**ATPase H+-transporting V1 subunit E2 (Atp6v1e2) in Rattus norvegicus [D3ZJ78]**

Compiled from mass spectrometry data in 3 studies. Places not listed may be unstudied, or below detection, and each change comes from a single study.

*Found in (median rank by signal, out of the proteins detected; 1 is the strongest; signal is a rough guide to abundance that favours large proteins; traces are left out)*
• PC12 cells [no. 1200 of 3600 (1 study)]
• spermatids [no. 1400 of 4200 (1 study)]
• testis [no. 2600 of 5600 (1 study)]
• spermatocytes [no. 2700 of 4300 (1 study)]

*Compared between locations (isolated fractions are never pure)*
• Rattus norvegicus; testis vs kidney: quantified only in testis (n=4)